# Fecal polar metabolites in specific-pathogen-free versus germ-free C57BL/6 mice

Feces from specific-pathogen-free C57BL/6 mice, which carry a complex conventional gut microbiota, were compared with feces from germ-free mice. Polar metabolites were measured by HILIC mass spectrometry in negative mode. Gut bacteria deconjugate bile acids, ferment carbohydrates and amino acids, and produce many small acids absent without microbes.

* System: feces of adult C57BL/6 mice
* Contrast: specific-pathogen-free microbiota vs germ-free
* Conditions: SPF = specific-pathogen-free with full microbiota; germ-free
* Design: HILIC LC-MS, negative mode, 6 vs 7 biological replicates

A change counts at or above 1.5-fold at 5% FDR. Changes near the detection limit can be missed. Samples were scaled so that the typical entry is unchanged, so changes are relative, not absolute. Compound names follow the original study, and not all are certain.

Of 63 compounds compared, 20 were higher and 22 lower in “SPF” than in “germ-free”.

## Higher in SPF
Metabolite	Fold change
Cholic acid	220x
Isovaleric acid or Valeric acid or Methylbutyric acid	62x
Gentisic acid	34x
Nicotinic acid	18x
N-Acetylglutamic acid	6.1x
Succinic acid	5x
Pantothenic acid	5x
Hypoxanthine	4.4x
4-Hydroxymandelic acid	4.1x
2-Isopropylmalic acid	2.6x
Sebacic acid	2.4x
2-Ketoisovaleric acid	2.4x
Xanthurenic acid	2.4x
2-Hydroxycaproic acid or 2-Hydroxyisocaproic acid	2.4x
Adenine	2.1x
4-Pyridoxic acid	2.1x
Ketocaproic acid or Ketoisocaproic acid	2x
3-Carboxy-4-methyl-5-propyl-2-furanpropanoic acid	2x
Uracil	2x
Glyceric acid	1.6x

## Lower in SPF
Metabolite	Fold change
Sorbitol	200x
Ribitol	59x
Glucuronic acid	20x
Folic acid	19x
Quinic acid	9.3x
Taurocholic acid	8.8x
Dihexose	7.2x
Erythronic acid or Threonic acid	6.7x
Uric acid	6.3x
cis-Aconitic acid	6x
Taurodeoxycholic acid or Taurochenodeoxycholic acid	5.5x
Citric acid or Isocitric acid	4x
Hexose	3.6x
Cytidine	3x
Pseudouridine	2.9x
N-Acetylcarnosine	2.4x
Tartaric acid	2.1x
3-Methylglutaconic acid	2.1x
Malonic acid	2x
Uridine	1.8x
Inosine	1.7x
Thymine	1.7x

Cholic acid rises about 220-fold while taurocholic and taurodeoxycholic or taurochenodeoxycholic acid fall, the classic signature of bacterial bile salt hydrolase activity. Sorbitol and ribitol drop steeply, consistent with fermentation of sugar alcohols, and branched short-chain acids from amino acid fermentation increase strongly.